## ANXA4 Annexin, Macaca mulatta

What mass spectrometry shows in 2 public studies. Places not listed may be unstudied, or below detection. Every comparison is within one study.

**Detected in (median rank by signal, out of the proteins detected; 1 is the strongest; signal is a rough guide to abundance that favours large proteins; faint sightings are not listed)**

aortic arch  no. 200 of 4800 (1 study)
carotid artery  no. 210 of 4500 (1 study)
stomach  no. 290 of 6600 (1 study)
femoral artery  no. 270 of 3500 (1 study)
cecum  no. 430 of 6500 (1 study)
pancreas  no. 400 of 5300 (1 study)
duodenum  no. 430 of 5900 (1 study)
uterus  no. 410 of 4800 (1 study)
lung  no. 460 of 6200 (1 study)
skin of back  no. 460 of 5300 (1 study)
ileocecum  no. 480 of 5300 (1 study)
kidney  no. 510 of 5900 (1 study)
femoral vein  no. 380 of 3300 (1 study)
thyroid gland  no. 480 of 5000 (1 study)
spleen  no. 550 of 6400 (1 study)
pituitary gland  no. 600 of 7200 (1 study)
fallopian tube  no. 590 of 6400 (1 study)
facial skin  no. 460 of 3400 (1 study)
ovary  no. 640 of 4400 (1 study)
liver  no. 700 of 4900 (1 study)
thymus  no. 860 of 6800 (1 study)
adrenal gland  no. 920 of 7100 (1 study)
hypothalamus  no. 1300 of 6100 (1 study)
hippocampus  no. 1800 of 5800 (1 study)
skeletal muscle  no. 1100 of 2000 (1 study)
seminal plasma  no. 1100 of 1600 (1 study)
supramarginal gyrus  no. 2300 of 6200 (1 study)
superior temporal gyrus  no. 2300 of 6000 (1 study)
frontal pole  no. 2600 of 6000 (1 study)

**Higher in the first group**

frontal pole of the brain of female rhesus macaques; elderly (23-27 years) vs juvenile (3 years): 2.2x (n=4)
superior temporal gyrus of the brain of female rhesus macaques; elderly (23-27 years) vs juvenile (3 years): 1.8x (n=4)
supramarginal gyrus of the brain of female rhesus macaques; elderly (23-27 years) vs juvenile (3 years): 1.9x (n=4)